Plasma membrane proximity labelling in cultured human cells with MyrPalm-BirA*: biotin versus no biotin

Cultured human cells expressed a promiscuous biotin ligase (BirA*) carrying lipid-modification signals that anchor it to the inner face of the plasma membrane. Given biotin, the enzyme tags proteins close to the membrane. Tagged proteins were captured on streptavidin beads, digested on the beads and identified by mass spectrometry. Pull-downs from cells given extra biotin are compared with pull-downs from the same cells without it.

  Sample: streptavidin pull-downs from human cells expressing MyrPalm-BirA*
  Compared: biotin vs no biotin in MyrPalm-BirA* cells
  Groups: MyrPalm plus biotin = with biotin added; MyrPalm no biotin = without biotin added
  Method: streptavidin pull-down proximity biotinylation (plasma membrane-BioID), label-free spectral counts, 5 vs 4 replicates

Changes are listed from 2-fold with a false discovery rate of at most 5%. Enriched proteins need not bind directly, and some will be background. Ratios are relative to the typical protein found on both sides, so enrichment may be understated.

Of 787 proteins tested, 88 were enriched.

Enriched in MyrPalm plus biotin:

| Gene | Accession | Protein name | Fold | Consistent replicates |
| --- | --- | --- | --- | --- |
| ATP1A1 | P05023 | Sodium/potassium-transporting ATPase subunit alpha-1 | 62-fold | 5/5 |
| SLC1A5 | Q15758 | Neutral amino acid transporter B(0) | 26-fold | 5/5 |
| HLA-A | P04439 | HLA class I histocompatibility antigen, A alpha chain | 15-fold | 5/5 |
| FERMT2 | Q96AC1 | Fermitin family homolog 2 | 14-fold | 5/5 |
| SLC16A1 | P53985 | Monocarboxylate transporter 1 | 14-fold | 5/5 |
| STEAP4 | Q687X5 | Metalloreductase STEAP4 | 13-fold | 5/5 |
| TFRC | P02786 | Transferrin receptor protein 1 | 12-fold | 5/5 |
| SLC16A3 | O15427 | Monocarboxylate transporter 4 | 9.7-fold | 5/5 |
| SLC3A2 | P08195 | Amino acid transporter heavy chain SLC3A2 | 9-fold | 5/5 |
| HLA-H | P01893 | Putative HLA class I histocompatibility antigen, alpha chain H | 8.5-fold | 4/5 |
| HLA-C | P10321 | HLA class I histocompatibility antigen, C alpha chain | 8-fold | 4/5 |
| BASP1 | P80723 | Brain acid soluble protein 1 | 8-fold | 5/5 |
| SNX1 | Q13596 | Sorting nexin-1 | 7.9-fold | 4/5 |
| RAB7A | P51149 | Ras-related protein Rab-7a | 7.2-fold | 5/5 |
| SNX6 | Q9UNH7 | Sorting nexin-6 | 6-fold | 5/5 |
| SLC7A5 | Q01650 | Large neutral amino acids transporter small subunit 1 | 5.9-fold | 5/5 |
| PLEC | Q15149 | Plectin | 5.8-fold | 5/5 |
| FLNA | P21333 | Filamin-A | 4.6-fold | 5/5 |
| NOTCH2 | Q04721 | Neurogenic locus notch homolog protein 2 | 3.1-fold | 5/5 |
| PNN | Q9H307 | Pinin | 3-fold | 5/5 |

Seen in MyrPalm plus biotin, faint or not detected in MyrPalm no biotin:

| Gene | Accession | Name | Replicates detected |
| --- | --- | --- | --- |
| AHNAK | Q09666 | Neuroblast differentiation-associated protein AHNAK | 5/5 |
| SLC12A7 | Q9Y666 | Solute carrier family 12 member 7 | 5/5 |
| MCAM | P43121 | Cell surface glycoprotein MUC18 | 5/5 |
| EPB41L2 | O43491 | Band 4.1-like protein 2 | 5/5 |
| TUBB2A | Q13885 | Tubulin beta-2A chain | 3/5 |
| EGFR | P00533 | Epidermal growth factor receptor | 5/5 |
| ABCC1 | P33527 | Multidrug resistance-associated protein 1 | 5/5 |
| DLG5 | Q8TDM6 | Disks large homolog 5 | 3/5 |
| ATP2B1 | P20020 | Plasma membrane calcium-transporting ATPase 1 | 5/5 |
| SPTBN2 | O15020 | Spectrin beta chain, non-erythrocytic 2 | 3/5 |
| PPFIBP1 | Q86W92 | Liprin-beta-1 | 3/5 |
| SLC4A7 | Q9Y6M7 | Sodium bicarbonate cotransporter 3 | 5/5 |
| ITGB1 | P05556 | Integrin beta-1 | 5/5 |
| SNAP23 | O00161 | Synaptosomal-associated protein 23 | 5/5 |
| PLD1 | Q13393 | Phospholipase D1 | 5/5 |
| ROBO1 | Q9Y6N7 | Roundabout homolog 1 | 5/5 |
| SLC12A2 | P55011 | Solute carrier family 12 member 2 | 5/5 |
| ARHGAP21 | Q5T5U3 | Rho GTPase-activating protein 21 | 5/5 |
| EPB41 | P11171 | Protein 4.1 | 5/5 |
| TNKS1BP1 | Q9C0C2 | 182 kDa tankyrase-1-binding protein | 4/5 |
| BSG | P35613 | Basigin | 5/5 |
| YKT6 | O15498 | Synaptobrevin homolog YKT6 | 5/5 |
| CD44 | P16070 | CD44 antigen | 5/5 |
| SLC30A1 | Q9Y6M5 | Proton-coupled zinc antiporter SLC30A1 | 5/5 |
| SEPTIN7 | Q16181 | Septin-7 | 5/5 |
| IGF2R | P11717 | Cation-independent mannose-6-phosphate receptor | 5/5 |
| LYN | P07948 | Tyrosine-protein kinase Lyn | 5/5 |
| CLINT1 | Q14677 | Clathrin interactor 1 | 5/5 |
| SLC39A10 | Q9ULF5 | Zinc transporter ZIP10 | 4/5 |
| CTNND1 | O60716 | Catenin delta-1 | 5/5 |
| CDC42EP1 | Q00587 | Cdc42 effector protein 1 | 5/5 |
| TMPO | P42166 | Lamina-associated polypeptide 2, isoform alpha | 5/5 |
| CEMIP2 | Q9UHN6 | Cell surface hyaluronidase CEMIP2 | 5/5 |
| CRK | P46108 | Adapter molecule crk | 5/5 |
| OLR1 | P78380 | Oxidized low-density lipoprotein receptor 1 | 5/5 |
| SLC38A1 | Q9H2H9 | Sodium-coupled neutral amino acid symporter 1 | 5/5 |
| ADCY9 | O60503 | Adenylate cyclase type 9 | 5/5 |
| MARK2 | Q7KZI7 | Serine/threonine-protein kinase MARK2 | 4/5 |
| DMD | P11532 | Dystrophin | 4/5 |
| MYO1E | Q12965 | Unconventional myosin-Ie | 5/5 |
| ZDHHC5 | Q9C0B5 | Palmitoyltransferase ZDHHC5 | 5/5 |
| FLVCR1 | Q9Y5Y0 | Choline/ethanolamine transporter FLVCR1 | 5/5 |
| ZC3HAV1 | Q7Z2W4 | Zinc finger CCCH-type antiviral protein 1 | 5/5 |
| CXADR | P78310 | Coxsackievirus and adenovirus receptor | 5/5 |
| OSBPL11 | Q9BXB4 | Oxysterol-binding protein-related protein 11 | 4/5 |
| MPP7 | Q5T2T1 | MAGUK p55 subfamily member 7 | 5/5 |
| VANGL1 | Q8TAA9 | Vang-like protein 1 | 5/5 |
| HLA-B | P01889 | HLA class I histocompatibility antigen, B alpha chain | 4/5 |
| PTPRF | P10586 | Receptor-type tyrosine-protein phosphatase F | 5/5 |
| SLC5A3 | P53794 | Sodium/myo-inositol cotransporter | 5/5 |
| SLCO4A1 | Q96BD0 | Solute carrier organic anion transporter family member 4A1 | 5/5 |
| NIBAN2 | Q96TA1 | Protein Niban 2 | 5/5 |
| STEAP3 | Q658P3 | Metalloreductase STEAP3 | 5/5 |
| CDC42EP4 | Q9H3Q1 | Cdc42 effector protein 4 | 5/5 |
| SLC38A2 | Q96QD8 | Sodium-coupled neutral amino acid symporter 2 | 5/5 |
| ROCK2 | O75116 | Rho-associated protein kinase 2 | 5/5 |
| SLC39A14 | Q15043 | Metal cation symporter ZIP14 | 5/5 |
| FMNL1 | O95466 | Formin-like protein 1 | 4/5 |
| CD99 | P14209 | CD99 antigen | 5/5 |
| SNAP29 | O95721 | Synaptosomal-associated protein 29 | 5/5 |
| KIDINS220 | Q9ULH0 | Kinase D-interacting substrate of 220 kDa | 5/5 |
| ROR2 | Q01974 | Tyrosine-protein kinase transmembrane receptor ROR2 | 5/5 |
| ARHGAP1 | Q07960 | Rho GTPase-activating protein 1 | 4/5 |
| EFHD2 | Q96C19 | EF-hand domain-containing protein D2 | 5/5 |
| SLC7A6 | Q92536 | Y+L amino acid transporter 2 | 4/5 |
| OSBPL8 | Q9BZF1 | Oxysterol-binding protein-related protein 8 | 5/5 |
| ERBIN | Q96RT1 | Erbin | 5/5 |
| HYCC1 | Q9BYI3 | Hyccin | 5/5 |

Many of the enriched proteins are plasma membrane transporters, pumps and receptors, including ATP1A1, the SLC3A2–SLC7A5 amino acid transporter pair, the monocarboxylate transporters SLC16A1 and SLC16A3, TFRC, EGFR, ITGB1 and HLA class I chains. Membrane-associated scaffolds such as FERMT2, EPB41L2 and AHNAK are also enriched. Endosomal proteins such as RAB7A and the sorting nexins SNX1 and SNX6 probably reflect membrane traffic. Biotin already present in the culture medium allows some labelling without added biotin, so the comparison understates total labelling.